== VIT_06s0004g03190, Proteasome subunit beta, Vitis vinifera ==

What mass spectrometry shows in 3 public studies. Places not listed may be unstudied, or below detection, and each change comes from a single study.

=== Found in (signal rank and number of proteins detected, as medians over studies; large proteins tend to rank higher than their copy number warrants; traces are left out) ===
• leaf petiole (Vitis vinifera with Grapevine red blotch virus); rank 270 of 4000 (1 study)
• leaf petiole; rank 280 of 3900 (1 study)
• berry mesocarp; rank 160 of 1400 (1 study)
• berry skin; rank 270 of 1000 (1 study)
• berry skin (Vitis vinifera with Vitis berlandieri with Vitis riparia); rank 270 of 1000 (1 study)
• young leaf (Vitis vinifera with Grapevine red blotch virus); rank 570 of 2400 (1 study)
• berry skin (Vitis vinifera with Vitis labrusca); rank 340 of 820 (1 study)
• young leaf; rank 610 of 2400 (1 study)
• leaf (Vitis vinifera with Grapevine red blotch virus); rank 710 of 3000 (1 study)
• leaf; rank 750 of 2900 (1 study)

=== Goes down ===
• berry mesocarp of Niagara Rosada grapevine | post-veraison vs pre-veraison | 1.5-fold (n=3)